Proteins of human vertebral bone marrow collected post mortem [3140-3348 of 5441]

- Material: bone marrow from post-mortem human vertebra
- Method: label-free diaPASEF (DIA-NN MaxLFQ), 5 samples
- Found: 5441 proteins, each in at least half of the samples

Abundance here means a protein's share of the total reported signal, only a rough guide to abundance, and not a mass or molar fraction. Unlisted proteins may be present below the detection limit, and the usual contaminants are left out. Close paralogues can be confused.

gene	protein id	protein	abundance (ppm)	detected in
PEF1	Q9UBV8	Peflin	49	5/5
TLR8	Q9NR97	Toll-like receptor 8	49	5/5
ARHGEF7	Q14155	Rho guanine nucleotide exchange factor 7	49	5/5
HSDL2	Q6YN16	Hydroxysteroid dehydrogenase-like protein 2	49	5/5
AAAS	Q9NRG9	Aladin	49	5/5
PBXIP1	Q96AQ6	Pre-B-cell leukemia transcription factor-interacting protein 1	49	5/5
GNL1	P36915	Guanine nucleotide-binding protein-like 1	49	5/5
SLK	Q9H2G2	STE20-like serine/threonine-protein kinase	49	5/5
DHODH	Q02127	Dihydroorotate dehydrogenase (quinone), mitochondrial	49	5/5
GFM2	Q969S9	Ribosome-releasing factor 2, mitochondrial	49	5/5
RICTOR	Q6R327	Rapamycin-insensitive companion of mTOR	49	5/5
IRF4	Q15306	Interferon regulatory factor 4	49	5/5
LSM4	Q9Y4Z0	U6 snRNA-associated Sm-like protein LSm4	48	5/5
LSM14A	Q8ND56	Protein LSM14 homolog A	48	5/5
CPSF6	Q16630	Cleavage and polyadenylation specificity factor subunit 6	48	5/5
TMEM201	Q5SNT2	Transmembrane protein 201	48	5/5
TCL1A	P56279	T-cell leukemia/lymphoma protein 1A	48	5/5
TCEA1	P23193	Transcription elongation factor A protein 1	48	5/5
TMOD1	P28289	Tropomodulin-1	48	5/5
AGFG1	P52594	Arf-GAP domain and FG repeat-containing protein 1	48	5/5
DSTN	P60981	Destrin	48	5/5
NDUFB6	O95139	NADH dehydrogenase [ubiquinone] 1 beta subcomplex subunit 6	48	4/5
CXXC1	Q9P0U4	CXXC-type zinc finger protein 1	48	5/5
MTPN	P58546	Myotrophin	48	5/5
DCAF8	Q5TAQ9	DDB1- and CUL4-associated factor 8	48	5/5
CDK9	P50750	Cyclin-dependent kinase 9	48	5/5
SNF8	Q96H20	Vacuolar-sorting protein SNF8	48	5/5
DDX54	Q8TDD1	ATP-dependent RNA helicase DDX54	48	5/5
PYCR2	Q96C36	Pyrroline-5-carboxylate reductase 2	48	5/5
TBC1D22B	Q9NU19	TBC1 domain family member 22B	48	5/5
GCFC2	P16383	Intron Large complex component GCFC2	48	5/5
MAN1B1	Q9UKM7	Endoplasmic reticulum mannosyl-oligosaccharide 1,2-alpha-mannosidase	48	5/5
IGHA2	P01877	Immunoglobulin heavy constant alpha 2	48	4/5
DPAGT1	Q9H3H5	UDP-N-acetylglucosamine--dolichyl-phosphate N-acetylglucosaminephosphotransferase	48	5/5
B3GAT3	O94766	Galactosylgalactosylxylosylprotein 3-beta-glucuronosyltransferase 3	48	5/5
RP2	O75695	Protein XRP2	48	5/5
PRPF39	Q86UA1	Pre-mRNA-processing factor 39	48	5/5
INPP4A	Q96PE3	Inositol polyphosphate-4-phosphatase type I A	48	5/5
HECTD4	Q9Y4D8	Probable E3 ubiquitin-protein ligase HECTD4	48	5/5
TMT1A	Q9H8H3	Thiol S-methyltransferase TMT1A	48	5/5
SF3A3	Q12874	Splicing factor 3A subunit 3	48	5/5
GOLPH3L	Q9H4A5	Golgi phosphoprotein 3-like	48	5/5
GAK	O14976	Cyclin-G-associated kinase	48	5/5
ZSWIM9	Q86XI8	Uncharacterized protein ZSWIM9	48	4/5
TTC9C	Q8N5M4	Tetratricopeptide repeat protein 9C	48	5/5
WDHD1	O75717	WD repeat and HMG-box DNA-binding protein 1	48	5/5
PNPLA2	Q96AD5	Patatin-like phospholipase domain-containing protein 2	48	5/5
MYL3	P08590	Myosin light chain 3	48	5/5
NPL	Q9BXD5	N-acetylneuraminate lyase	48	5/5
HSPA14	Q0VDF9	Heat shock 70 kDa protein 14	48	5/5
UPF3B	Q9BZI7	Regulator of nonsense transcripts 3B	48	5/5
ISOC1	Q96CN7	Isochorismatase domain-containing protein 1	47	5/5
FN3K	Q9H479	Fructosamine-3-kinase	47	5/5
PCM1	Q15154	Pericentriolar material 1 protein	47	5/5
MYO5A	Q9Y4I1	Unconventional myosin-Va	47	5/5
EIF3J	O75822	Eukaryotic translation initiation factor 3 subunit J	47	5/5
ERMP1	Q7Z2K6	Endoplasmic reticulum metallopeptidase 1	47	5/5
IRF5	Q13568	Interferon regulatory factor 5	47	5/5
ATG2A	Q2TAZ0	Autophagy-related protein 2 homolog A	47	5/5
ITPR2	Q14571	Inositol 1,4,5-trisphosphate-gated calcium channel ITPR2	47	5/5
SOS1	Q07889	Son of sevenless homolog 1	47	4/5
LETM1	O95202	Mitochondrial proton/calcium exchanger protein	47	5/5
TBC1D4	O60343	TBC1 domain family member 4	47	5/5
ANAPC4	Q9UJX5	Anaphase-promoting complex subunit 4	47	5/5
UBXN1	Q04323	UBX domain-containing protein 1	47	5/5
CARM1	Q86X55	Histone-arginine methyltransferase CARM1	47	5/5
VEZF1	Q14119	Vascular endothelial zinc finger 1	47	5/5
MAD1L1	Q9Y6D9	Mitotic spindle assembly checkpoint protein MAD1	47	5/5
TNFAIP8L2	Q6P589	Tumor necrosis factor alpha-induced protein 8-like protein 2	47	5/5
NEK1	Q96PY6	Serine/threonine-protein kinase Nek1	47	5/5
EHMT2	Q96KQ7	Histone-lysine N-methyltransferase EHMT2	47	5/5
TBC1D2B	Q9UPU7	TBC1 domain family member 2B	47	5/5
EXOSC10	Q01780	Exosome complex component 10	47	5/5
FHIT	P49789	Bis(5'-adenosyl)-triphosphatase	47	5/5
NDUFB4	O95168	NADH dehydrogenase [ubiquinone] 1 beta subcomplex subunit 4	47	5/5
SRP54	P61011	Signal recognition particle subunit SRP54	47	5/5
FAF1	Q9UNN5	FAS-associated factor 1	47	5/5
DHCR7	Q9UBM7	7-dehydrocholesterol reductase	47	5/5
TMEM9	Q9P0T7	Proton-transporting V-type ATPase complex assembly regulator TMEM9	47	5/5
TRIM4	Q9C037	E3 ubiquitin-protein ligase TRIM4	47	5/5
EIF2D	P41214	Eukaryotic translation initiation factor 2D	47	5/5
STK26	Q9P289	Serine/threonine-protein kinase 26	47	5/5
RPP30	P78346	Ribonuclease P protein subunit p30	47	5/5
ISG20	Q96AZ6	Interferon-stimulated gene 20 kDa protein	47	5/5
ZNF451	Q9Y4E5	E3 SUMO-protein ligase ZNF451	47	5/5
MPHOSPH10	O00566	U3 small nucleolar ribonucleoprotein protein MPP10	47	5/5
ABCF3	Q9NUQ8	ATP-binding cassette sub-family F member 3	47	5/5
INTS11	Q5TA45	Integrator complex subunit 11	47	5/5
MRPS23	Q9Y3D9	Small ribosomal subunit protein mS23	47	5/5
RAB3GAP1	Q15042	Rab3 GTPase-activating protein catalytic subunit	47	5/5
CTDSPL2	Q05D32	CTD small phosphatase-like protein 2	47	5/5
PPIL4	Q8WUA2	Peptidyl-prolyl cis-trans isomerase-like 4	47	5/5
ITIH3	Q06033	Inter-alpha-trypsin inhibitor heavy chain H3	47	5/5
RBM12B	Q8IXT5	RNA-binding protein 12B	47	5/5
TMEM131L	A2VDJ0	Transmembrane protein 131-like	47	5/5
AGPAT1	Q99943	1-acyl-sn-glycerol-3-phosphate acyltransferase alpha	47	5/5
ATP2B1/ATP2B4/ATP2B2/…	P20020	Plasma membrane calcium-transporting ATPase 1	47	5/5
FMR1	Q06787	Fragile X messenger ribonucleoprotein 1	46	5/5
RBM38	Q9H0Z9	RNA-binding protein 38	46	5/5
CIAPIN1	Q6FI81	Anamorsin	46	5/5
UGDH	O60701	UDP-glucose 6-dehydrogenase	46	5/5
TBC1D13	Q9NVG8	TBC1 domain family member 13	46	5/5
DPYD	Q12882	Dihydropyrimidine dehydrogenase [NADP(+)]	46	4/5
STXBP3	O00186	Syntaxin-binding protein 3	46	5/5
SPRYD3	Q8NCJ5	SPRY domain-containing protein 3	46	5/5
HEBP2	Q9Y5Z4	Heme-binding protein 2	46	5/5
MTAP	Q13126	S-methyl-5'-thioadenosine phosphorylase	46	5/5
HIP1	O00291	Huntingtin-interacting protein 1	46	5/5
PDE2A	O00408	cGMP-dependent 3',5'-cyclic phosphodiesterase	46	3/5
APBB1IP	Q7Z5R6	Amyloid beta A4 precursor protein-binding family B member 1-interacting protein	46	5/5
BSDC1	Q9NW68	BSD domain-containing protein 1	46	5/5
ARFGAP2	Q8N6H7	ADP-ribosylation factor GTPase-activating protein 2	46	5/5
CHPF2	Q9P2E5	Chondroitin sulfate glucuronyltransferase	46	5/5
RMND5A	Q9H871	E3 ubiquitin-protein transferase RMND5A	46	5/5
TUBB8	Q3ZCM7	Tubulin beta-8 chain	46	5/5
CNOT3	O75175	CCR4-NOT transcription complex subunit 3	46	4/5
CRLF3	Q8IUI8	Cytokine receptor-like factor 3	46	5/5
FKBP5	Q13451	Peptidyl-prolyl cis-trans isomerase FKBP5	46	5/5
LAMA5	O15230	Laminin subunit alpha-5	46	5/5
ASCC2	Q9H1I8	Activating signal cointegrator 1 complex subunit 2	46	5/5
COG4	Q9H9E3	Conserved oligomeric Golgi complex subunit 4	46	5/5
PUS7	Q96PZ0	Pseudouridylate synthase 7 homolog	46	5/5
MON1B	Q7L1V2	Vacuolar fusion protein MON1 homolog B	46	5/5
EXOC3	O60645	Exocyst complex component 3	46	5/5
LRCH4	O75427	Leucine-rich repeat and calponin homology domain-containing protein 4	46	5/5
HNRNPDL	O14979	Heterogeneous nuclear ribonucleoprotein D-like	46	5/5
USP25	Q9UHP3	Ubiquitin carboxyl-terminal hydrolase 25	46	5/5
JPH1	Q9HDC5	Junctophilin-1	46	5/5
NDUFA4	O00483	Cytochrome c oxidase subunit NDUFA4	46	5/5
ITGA9	Q13797	Integrin alpha-9	46	3/5
RPS6KA2/RPS6KA1	Q15349	Ribosomal protein S6 kinase alpha-2	46	5/5
RRP9	O43818	U3 small nucleolar RNA-interacting protein 2	46	4/5
IMPACT	Q9P2X3	Protein IMPACT	46	5/5
NBN	O60934	Nibrin	46	5/5
COQ10B	Q9H8M1	Coenzyme Q-binding protein COQ10 homolog B, mitochondrial	46	5/5
OTC	P00480	Ornithine transcarbamylase, mitochondrial	46	5/5
HSPB6	O14558	Heat shock protein beta-6	46	5/5
PPP1CB	P62140	Serine/threonine-protein phosphatase PP1-beta catalytic subunit	46	5/5
NOP2	P46087	28S rRNA (cytosine(4447)-C(5))-methyltransferase	46	5/5
PGLS	O95336	6-phosphogluconolactonase	45	5/5
EZH2	Q15910	Histone-lysine N-methyltransferase EZH2	45	5/5
SYNRG	Q9UMZ2	Synergin gamma	45	5/5
TARS2	Q9BW92	Threonine--tRNA ligase, mitochondrial	45	5/5
MAFG	O15525	Transcription factor MafG	45	5/5
UBR1	Q8IWV7	E3 ubiquitin-protein ligase UBR1	45	5/5
WRN	Q14191	Bifunctional 3'-5' exonuclease/ATP-dependent helicase WRN	45	5/5
UBR7	Q8N806	Putative E3 ubiquitin-protein ligase UBR7	45	5/5
PTMA	P06454	Prothymosin alpha	45	5/5
SMAP1	Q8IYB5	Stromal membrane-associated protein 1	45	5/5
CUL2	Q13617	Cullin-2	45	5/5
DERA	Q9Y315	Deoxyribose-phosphate aldolase	45	5/5
DDX27	Q96GQ7	Probable ATP-dependent RNA helicase DDX27	45	5/5
SRC	P12931	Proto-oncogene tyrosine-protein kinase Src	45	5/5
FAH	P16930	Fumarylacetoacetase	45	5/5
C9	P02748	Complement component C9	45	5/5
GIT1	Q9Y2X7	ARF GTPase-activating protein GIT1	45	5/5
NDUFA10	O95299	NADH dehydrogenase [ubiquinone] 1 alpha subcomplex subunit 10, mitochondrial	45	5/5
DNAJB6	O75190	DnaJ homolog subfamily B member 6	45	5/5
WDR70	Q9NW82	WD repeat-containing protein 70	45	5/5
NLRC5	Q86WI3	Protein NLRC5	45	5/5
ITGAX	P20702	Integrin alpha-X	45	5/5
FKBP15	Q5T1M5	FK506-binding protein 15	45	5/5
CLPB	Q9H078	Mitochondrial disaggregase	45	5/5
DSCC1	Q9BVC3	Sister chromatid cohesion protein DCC1	45	5/5
CHMP7	Q8WUX9	Charged multivesicular body protein 7	45	5/5
SH3KBP1	Q96B97	SH3 domain-containing kinase-binding protein 1	45	4/5
ME3	Q16798	NADP-dependent malic enzyme, mitochondrial	45	5/5
RNF167	Q9H6Y7	E3 ubiquitin-protein ligase RNF167	45	4/5
SRSF11	Q05519	Serine/arginine-rich splicing factor 11	45	5/5
USP48	Q86UV5	Ubiquitin carboxyl-terminal hydrolase 48	45	5/5
ARPC5L	Q9BPX5	Actin-related protein 2/3 complex subunit 5-like protein	45	4/5
LRRC25	Q8N386	Leucine-rich repeat-containing protein 25	45	4/5
HMGCL	P35914	Hydroxymethylglutaryl-CoA lyase, mitochondrial	45	5/5
SDF4	Q9BRK5	45 kDa calcium-binding protein	45	5/5
UTP20	O75691	Small subunit processome component 20 homolog	45	5/5
BCCIP	Q9P287	BRCA2 and CDKN1A-interacting protein	45	4/5
STBD1	O95210	Starch-binding domain-containing protein 1	45	5/5
POGZ	Q7Z3K3	Pogo transposable element with ZNF domain	45	5/5
LACTB2	Q53H82	Endoribonuclease LACTB2	45	5/5
BCAS2	O75934	Pre-mRNA-splicing factor SPF27	45	5/5
HDAC1	Q13547	Histone deacetylase 1	45	5/5
CILP2	Q8IUL8	Cartilage intermediate layer protein 2	45	4/5
POFUT1	Q9H488	GDP-fucose protein O-fucosyltransferase 1	45	5/5
PATL1	Q86TB9	Protein PAT1 homolog 1	45	5/5
PIGS	Q96S52	GPI-anchor transamidase component PIGS	45	5/5
C6	P13671	Complement component C6	44	4/5
LANCL2	Q9NS86	LanC-like protein 2	44	5/5
MROH1	Q8NDA8	Maestro heat-like repeat-containing protein family member 1	44	5/5
FBP1	P09467	Fructose-1,6-bisphosphatase 1	44	5/5
RABEP1	Q15276	Rab GTPase-binding effector protein 1	44	4/5
MRPS31	Q92665	Small ribosomal subunit protein mS31	44	5/5
P4HA1	P13674	Prolyl 4-hydroxylase subunit alpha-1	44	5/5
ITSN2	Q9NZM3	Intersectin-2	44	5/5
EXOSC6	Q5RKV6	Exosome complex component MTR3	44	5/5
CNOT11	Q9UKZ1	CCR4-NOT transcription complex subunit 11	44	5/5
RAD23A	P54725	UV excision repair protein RAD23 homolog A	44	5/5
FAM120B	Q96EK7	Constitutive coactivator of peroxisome proliferator-activated receptor gamma	44	5/5
FARS2	O95363	Phenylalanine--tRNA ligase, mitochondrial	44	5/5
RPRD1A	Q96P16	Regulation of nuclear pre-mRNA domain-containing protein 1A	44	5/5
ACSL5	Q9ULC5	Long-chain-fatty-acid--CoA ligase 5	44	5/5
QPCT	Q16769	Glutaminyl-peptide cyclotransferase	44	5/5
USP24	Q9UPU5	Ubiquitin carboxyl-terminal hydrolase 24	44	5/5
UTP3	Q9NQZ2	Something about silencing protein 10	44	3/5
HPSE	Q9Y251	Heparanase	44	5/5
AGPS	O00116	Alkyldihydroxyacetonephosphate synthase, peroxisomal	44	5/5
ENY2	Q9NPA8	Transcription and mRNA export factor ENY2	44	3/5
RBM47	A0AV96	RNA-binding protein 47	44	5/5
RIPK1	Q13546	Receptor-interacting serine/threonine-protein kinase 1	44	5/5
SMG1	Q96Q15	Serine/threonine-protein kinase SMG1	44	5/5